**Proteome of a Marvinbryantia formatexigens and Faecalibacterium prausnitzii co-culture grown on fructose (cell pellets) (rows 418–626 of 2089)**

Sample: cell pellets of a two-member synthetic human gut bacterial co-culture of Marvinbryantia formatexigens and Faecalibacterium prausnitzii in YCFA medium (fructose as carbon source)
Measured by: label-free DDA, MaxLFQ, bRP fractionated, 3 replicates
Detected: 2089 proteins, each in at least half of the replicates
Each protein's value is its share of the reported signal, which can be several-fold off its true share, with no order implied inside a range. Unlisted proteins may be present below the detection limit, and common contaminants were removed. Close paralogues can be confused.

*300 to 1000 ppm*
gene or accession	name	matched species
CS3B02G186000.1.cds1		
CS3B02G186100.1		
EET58215.1	branched-chain-amino-acid transaminase	Marvinbryantia formatexigens
EET58257.1	glucose-1-phosphate adenylyltransferase	Marvinbryantia formatexigens
EET58426.1	ribosomal protein L27	Marvinbryantia formatexigens
EET58474.1	site-specific recombinase, phage integrase family	Marvinbryantia formatexigens
EET58520.1	alanine--tRNA ligase	Marvinbryantia formatexigens
EET58639.1	glycine hydroxymethyltransferase	Marvinbryantia formatexigens
EET58977.1	30S ribosomal protein S11	Marvinbryantia formatexigens
EET59158.1	hypothetical protein BRYFOR_08872	Marvinbryantia formatexigens
EET59189.1	4Fe-4S binding domain protein	Marvinbryantia formatexigens
EET59394.1	3-isopropylmalate dehydratase, small subunit	Marvinbryantia formatexigens
EET59514.1	preprotein translocase, SecA subunit	Marvinbryantia formatexigens
EET59614.1	deoxyribose-phosphate aldolase	Marvinbryantia formatexigens
EET59724.1	phosphate/phosphite/phosphonate ABC transporter, periplasmic binding protein	Marvinbryantia formatexigens
EET60211.1	argininosuccinate synthase	Marvinbryantia formatexigens
EET60216.1	aminotransferase, acetylornithine/succinylornithine family	Marvinbryantia formatexigens
EET60551.1	hypothetical protein BRYFOR_07368	Marvinbryantia formatexigens
EET60711.1	acetaldehyde dehydrogenase (acetylating)	Marvinbryantia formatexigens
EET60937.1	bacterial transferase hexapeptide repeat protein	Marvinbryantia formatexigens
EET61009.1	preprotein translocase, YajC subunit	Marvinbryantia formatexigens
EET61012.1	acetolactate synthase, large subunit, biosynthetic type	Marvinbryantia formatexigens
EET61024.1	S-ribosylhomocysteinase LuxS	Marvinbryantia formatexigens
EET61131.1	putative lysine--tRNA ligase	Marvinbryantia formatexigens
EET61440.1	nucleotide-binding protein	Marvinbryantia formatexigens
EET61658.1	oxidoreductase NAD-binding domain protein	Marvinbryantia formatexigens
EET61659.1	hypothetical protein BRYFOR_06342	Marvinbryantia formatexigens
EET61661.1	Methyl-viologen-reducing hydrogenase, delta subunit	Marvinbryantia formatexigens
EET61664.1	cysteine-rich domain protein	Marvinbryantia formatexigens
EET61674.1	CO dehydrogenase/CO-methylating acetyl-CoA synthase complex, beta subunit	Marvinbryantia formatexigens
EET61677.1	CobQ/CobB/MinD/ParA nucleotide binding domain protein	Marvinbryantia formatexigens
EET61703.1	threonine ammonia-lyase	Marvinbryantia formatexigens
EET61745.1	hypothetical protein BRYFOR_06428	Marvinbryantia formatexigens
EET61878.1	hypothetical protein BRYFOR_06070	Marvinbryantia formatexigens
EET61949.1	ribosomal protein S2	Marvinbryantia formatexigens
EET62369.1	putative IMP dehydrogenase	Marvinbryantia formatexigens
EET62518.1	response regulator receiver domain protein	Marvinbryantia formatexigens
EET62675.1	beta-hydroxyacyl-(acyl-carrier-protein) dehydratase FabZ	Marvinbryantia formatexigens
EET62889.1	hypothetical protein BRYFOR_05240	Marvinbryantia formatexigens
WP_002575859.1	hypothetical protein	Faecalibacterium prausnitzii
WP_005920250.1	50S ribosomal protein L32	
WP_005921832.1	50S ribosomal protein L36	
WP_005921866.1	type Z 30S ribosomal protein S14	
WP_005922670.1	hypothetical protein	Faecalibacterium prausnitzii
WP_005922674.1	hypothetical protein	Faecalibacterium prausnitzii
WP_005928513.1	dipeptide epimerase	Faecalibacterium prausnitzii
WP_005928706.1	50S ribosomal protein L11 methyltransferase	Faecalibacterium prausnitzii
WP_005928846.1	glycoside hydrolase family 3 protein	Faecalibacterium prausnitzii
WP_005929111.1	DNA gyrase subunit A	Faecalibacterium prausnitzii
WP_005929115.1	DNA topoisomerase (ATP-hydrolyzing) subunit B	Faecalibacterium prausnitzii
WP_005929126.1	RNA-binding S4 domain-containing protein	Faecalibacterium prausnitzii
WP_005929265.1	carbamoyl-phosphate synthase large subunit	Faecalibacterium prausnitzii
WP_005929268.1	glutamine-hydrolyzing carbamoyl-phosphate synthase small subunit	Faecalibacterium prausnitzii
WP_005929284.1	Sapep family Mn(2+)-dependent dipeptidase	Faecalibacterium prausnitzii
WP_005929728.1	asparagine--tRNA ligase	Faecalibacterium prausnitzii
WP_005930010.1	elongation factor 4	Faecalibacterium prausnitzii
WP_005930023.1	phosphoglucosamine mutase	Faecalibacterium prausnitzii
WP_005930305.1	1,4-alpha-glucan branching protein GlgB	Faecalibacterium prausnitzii
WP_005930969.1	phenylalanine--tRNA ligase subunit beta	Faecalibacterium prausnitzii
WP_005930972.1	phenylalanine--tRNA ligase subunit alpha	Faecalibacterium prausnitzii
WP_005931014.1	cytidine deaminase	Faecalibacterium prausnitzii
WP_005931123.1	sugar transferase	Faecalibacterium prausnitzii
WP_005931305.1	UDP-N-acetylmuramate--L-alanine ligase	Faecalibacterium prausnitzii
WP_005931462.1	redoxin domain-containing protein	Faecalibacterium prausnitzii
WP_005931511.1	ribose 5-phosphate isomerase B	Faecalibacterium prausnitzii
WP_005931780.1	acyl--CoA ligase	Faecalibacterium prausnitzii
WP_005931839.1	hypothetical protein	Faecalibacterium prausnitzii
WP_005931845.1	hypoxanthine phosphoribosyltransferase	Faecalibacterium prausnitzii
WP_005931857.1	50S ribosomal protein L9	Faecalibacterium prausnitzii
WP_005932189.1	5-(carboxyamino)imidazole ribonucleotide mutase	Faecalibacterium prausnitzii
WP_005932249.1	ABC transporter ATP-binding protein	Faecalibacterium prausnitzii
WP_005932253.1	Tat pathway signal sequence	Faecalibacterium prausnitzii
WP_005932616.1	glycoside hydrolase family 3 protein	Faecalibacterium prausnitzii
WP_005932687.1	guanylate kinase	Faecalibacterium prausnitzii
WP_005932891.1	ribosome silencing factor	Faecalibacterium prausnitzii
WP_005932905.1	hypothetical protein	Faecalibacterium prausnitzii
WP_005932908.1	formate--tetrahydrofolate ligase	Faecalibacterium prausnitzii
WP_005932951.1	ribosome biogenesis GTPase Der	Faecalibacterium prausnitzii
WP_005933001.1	hypothetical protein	Faecalibacterium prausnitzii
WP_005933006.1	methionine--tRNA ligase	Faecalibacterium prausnitzii
WP_005933076.1	peptidase T	Faecalibacterium prausnitzii
WP_005933098.1	trigger factor	Faecalibacterium prausnitzii
WP_005933125.1	ribosome maturation factor RimP	Faecalibacterium prausnitzii
WP_005933386.1	adenine phosphoribosyltransferase	Faecalibacterium prausnitzii
WP_005934483.1	DUF1846 domain-containing protein	Faecalibacterium prausnitzii
WP_005934520.1	Fe-S cluster assembly scaffold protein NifU	Faecalibacterium prausnitzii
WP_005934653.1	diguanylate cyclase	Faecalibacterium prausnitzii
WP_005934814.1	tryptophan--tRNA ligase	Faecalibacterium prausnitzii
WP_005934828.1	hypothetical protein	Faecalibacterium prausnitzii
WP_005934829.1	outer membrane insertion C- signal	Faecalibacterium prausnitzii
WP_005934875.1	ribonuclease Y	Faecalibacterium prausnitzii
WP_005934944.1	carbohydrate ABC transporter permease	Faecalibacterium prausnitzii
WP_005935147.1	RnfABCDGE type electron transport complex subunit D	Faecalibacterium prausnitzii
WP_005935280.1	NCS2 family permease	Faecalibacterium prausnitzii
WP_005935305.1	nitronate monooxygenase	Faecalibacterium prausnitzii
WP_005935630.1	hypothetical protein	Faecalibacterium prausnitzii
WP_035393344.1	twin-arginine translocation signal domain-containing protein	Faecalibacterium prausnitzii
WP_035393563.1	sulfide/dihydroorotate dehydrogenase-like FAD/NAD-binding protein	Faecalibacterium prausnitzii
WP_035393744.1	NAD(P)-dependent glycerol-3-phosphate dehydrogenase	Faecalibacterium prausnitzii
WP_035393842.1	ABC transporter ATP-binding protein	Faecalibacterium prausnitzii
WP_035394396.1	diaminopimelate decarboxylase	Faecalibacterium prausnitzii
WP_035394461.1	cell division protein SepF	Faecalibacterium prausnitzii
WP_035394769.1	histidine--tRNA ligase	Faecalibacterium prausnitzii
WP_035394911.1	xanthine phosphoribosyltransferase	Faecalibacterium prausnitzii
WP_035395064.1	malate dehydrogenase	Faecalibacterium prausnitzii
WP_082210751.1	histidinol-phosphatase HisJ family protein	Faecalibacterium prausnitzii
WP_097772525.1	30S ribosome-binding factor RbfA	Faecalibacterium prausnitzii
WP_097786443.1	2-C-methyl-D-erythritol 2,4-cyclodiphosphate synthase	Faecalibacterium prausnitzii
WP_099357184.1	tRNA preQ1(34) S-adenosylmethionine ribosyltransferase-isomerase QueA	Faecalibacterium prausnitzii
WP_099357205.1	1-deoxy-D-xylulose-5-phosphate reductoisomerase	Faecalibacterium prausnitzii

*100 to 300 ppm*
gene or accession	description	organism
EET58156.1	sodium ion-translocating decarboxylase, beta subunit	Marvinbryantia formatexigens
EET58213.1	translation initiation factor IF-2, partial	Marvinbryantia formatexigens
EET58415.1	Phosphofructokinase	Marvinbryantia formatexigens
EET58448.1	glycogen/starch synthase, ADP-glucose type	Marvinbryantia formatexigens
EET58679.1	ATP-dependent Clp endopeptidase, proteolytic subunit ClpP	Marvinbryantia formatexigens
EET59376.1	phenylalanine--tRNA ligase, beta subunit	Marvinbryantia formatexigens
EET59386.1	threonine synthase	Marvinbryantia formatexigens
EET59552.1	hypothetical protein BRYFOR_08408	Marvinbryantia formatexigens
EET59595.1	phosphorylase, glycogen/starch/alpha-glucan family	Marvinbryantia formatexigens
EET59599.1	ribose-5-phosphate isomerase B	Marvinbryantia formatexigens
EET59603.1	proline--tRNA ligase	Marvinbryantia formatexigens
EET59606.1	receptor family ligand-binding protein	Marvinbryantia formatexigens
EET59895.1	phosphoribosylamine--glycine ligase	Marvinbryantia formatexigens
EET59896.1	hypothetical protein BRYFOR_08019	Marvinbryantia formatexigens
EET59899.1	hypothetical protein BRYFOR_08022	Marvinbryantia formatexigens
EET60034.1	DNA-directed RNA polymerase, beta' subunit	Marvinbryantia formatexigens
EET60127.1	translation initiation factor IF-1	Marvinbryantia formatexigens
EET60191.1	co-chaperone GrpE	Marvinbryantia formatexigens
EET60746.1	glycosyl hydrolase family 3 N-terminal domain protein	Marvinbryantia formatexigens
EET60862.1	hypothetical protein BRYFOR_07325	Marvinbryantia formatexigens
EET60968.1	dipeptidase PepV	Marvinbryantia formatexigens
EET61015.1	4-phosphoerythronate dehydrogenase	Marvinbryantia formatexigens
EET61054.1	hypothetical protein BRYFOR_07122	Marvinbryantia formatexigens
EET61097.1	CobW/P47K family protein	Marvinbryantia formatexigens
EET61119.1	6-phosphofructokinase	Marvinbryantia formatexigens
EET61130.1	transcription elongation factor GreA	Marvinbryantia formatexigens
EET61434.1	nitrite/sulfite reductase ferredoxin domain protein	Marvinbryantia formatexigens
EET61623.1	isocitrate dehydrogenase, NADP-dependent	Marvinbryantia formatexigens
EET61663.1	hypothetical protein BRYFOR_06346	Marvinbryantia formatexigens
EET61676.1	carbon-monoxide dehydrogenase, catalytic subunit	Marvinbryantia formatexigens
EET61852.1	adenylosuccinate synthase	Marvinbryantia formatexigens
EET61925.1	translation initiation factor IF-3	Marvinbryantia formatexigens
EET61927.1	ribosomal protein L20	Marvinbryantia formatexigens
EET62080.1	thioredoxin	Marvinbryantia formatexigens
EET62150.1	hypothetical protein BRYFOR_05814	Marvinbryantia formatexigens
EET62232.1	CTP synthase	Marvinbryantia formatexigens
EET62499.1	alpha amylase, catalytic domain protein	Marvinbryantia formatexigens
EET62513.1	export membrane protein SecD	Marvinbryantia formatexigens
EET62520.1	hypothetical protein BRYFOR_05555	Marvinbryantia formatexigens
EET62671.1	[acyl-carrier-protein] S-malonyltransferase	Marvinbryantia formatexigens
EET62676.1	acetyl-CoA carboxylase, biotin carboxylase subunit	Marvinbryantia formatexigens
EET62677.1	acetyl-CoA carboxylase, carboxyl transferase, beta subunit	Marvinbryantia formatexigens
EET62819.1	mannitol dehydrogenase domain protein	Marvinbryantia formatexigens
EET62833.1	hypothetical protein BRYFOR_05184	Marvinbryantia formatexigens
EET62895.1	phosphoribosylformylglycinamidine synthase	Marvinbryantia formatexigens
WP_005926533.1	50S ribosomal protein L31	
WP_005928410.1	PDZ domain-containing protein	Faecalibacterium prausnitzii
WP_005928429.1	3-deoxy-7-phosphoheptulonate synthase	Faecalibacterium prausnitzii
WP_005929264.1	HU family DNA-binding protein	Faecalibacterium prausnitzii
WP_005929348.1	ketol-acid reductoisomerase	Faecalibacterium prausnitzii
WP_005929718.1	hypothetical protein	Faecalibacterium prausnitzii
WP_005930099.1	cysteine--tRNA ligase	Faecalibacterium prausnitzii
WP_005930202.1	RNA polymerase sigma factor	Faecalibacterium prausnitzii
WP_005930991.1	thymidine phosphorylase	Faecalibacterium prausnitzii
WP_005931044.1	phosphopentomutase	Faecalibacterium prausnitzii
WP_005931869.1	ribonuclease J	Faecalibacterium prausnitzii
WP_005931895.1	MOSC domain-containing protein	Faecalibacterium prausnitzii
WP_005931966.1	bifunctional 5,10-methylenetetrahydrofolate dehydrogenase/5,10-methenyltetrahydrofolate cyclohydrolase	Faecalibacterium prausnitzii
WP_005932123.1	glutamine--fructose-6-phosphate transaminase (isomerizing)	Faecalibacterium prausnitzii
WP_005932162.1	HlyD family efflux transporter periplasmic adaptor subunit	Faecalibacterium prausnitzii
WP_005932200.1	phosphoribosylamine--glycine ligase	Faecalibacterium prausnitzii
WP_005932217.1	CdaR family transcriptional regulator	Faecalibacterium prausnitzii
WP_005932606.1	oleate hydratase	Faecalibacterium prausnitzii
WP_005932647.1	50S ribosomal protein L28	
WP_005932693.1	peptide deformylase	Faecalibacterium prausnitzii
WP_005932710.1	C1 family peptidase	Faecalibacterium prausnitzii
WP_005932884.1	RdgB/HAM1 family non-canonical purine NTP pyrophosphatase	Faecalibacterium prausnitzii
WP_005932907.1	hypothetical protein	Faecalibacterium prausnitzii
WP_005932968.1	saccharopine dehydrogenase family protein	Faecalibacterium prausnitzii
WP_005933151.1	GntR family transcriptional regulator	Faecalibacterium prausnitzii
WP_005933369.1	alpha-hydroxy-acid oxidizing protein	Faecalibacterium prausnitzii
WP_005933700.1	Asp23/Gls24 family envelope stress response protein	Faecalibacterium prausnitzii
WP_005934206.1	ACT domain-containing protein	Faecalibacterium prausnitzii
WP_005934249.1	sugar phosphate isomerase/epimerase	Faecalibacterium prausnitzii
WP_005934338.1	aminotransferase class I/II-fold pyridoxal phosphate-dependent enzyme	Faecalibacterium prausnitzii
WP_005934384.1	DNA mismatch repair protein MutS	Faecalibacterium prausnitzii
WP_005934513.1	alpha/beta hydrolase	Faecalibacterium prausnitzii
WP_005934605.1	pectinesterase	Faecalibacterium prausnitzii
WP_005934705.1	5'-methylthioadenosine/adenosylhomocysteine nucleosidase	Faecalibacterium prausnitzii
WP_005934899.1	type I methionyl aminopeptidase	Faecalibacterium prausnitzii
WP_005934928.1	KH domain-containing protein	
WP_005934972.1	pyruvate formate lyase-activating protein	Faecalibacterium prausnitzii
WP_005935024.1	hypothetical protein	Faecalibacterium prausnitzii
WP_005935201.1	bifunctional folylpolyglutamate synthase/dihydrofolate synthase	Faecalibacterium prausnitzii
WP_005935452.1	hypothetical protein	Faecalibacterium prausnitzii
WP_005935533.1	ribonuclease III	Faecalibacterium prausnitzii
WP_005935556.1	50S ribosomal protein L35	
WP_005936506.1	6-phosphofructokinase	Faecalibacterium prausnitzii
WP_021907829.1	50S ribosomal protein L2	Anaerobutyricum hallii
WP_035393178.1	transketolase	Faecalibacterium prausnitzii
WP_035393685.1	D-alanine--D-alanine ligase	Faecalibacterium prausnitzii
WP_035394052.1	radical SAM protein	Faecalibacterium prausnitzii
WP_035394851.1	antibiotic biosynthesis monooxygenase	Faecalibacterium prausnitzii
WP_035394861.1	hypothetical protein	Faecalibacterium prausnitzii
WP_082210803.1	PFL family protein	Faecalibacterium prausnitzii
WP_097771158.1	ATP-dependent Clp protease ATP-binding subunit ClpX	Faecalibacterium prausnitzii
WP_097773091.1	DNA polymerase III subunit beta	Faecalibacterium prausnitzii
WP_097773188.1	nucleotide exchange factor GrpE	Faecalibacterium prausnitzii
WP_147585142.1	aspartate kinase	Faecalibacterium prausnitzii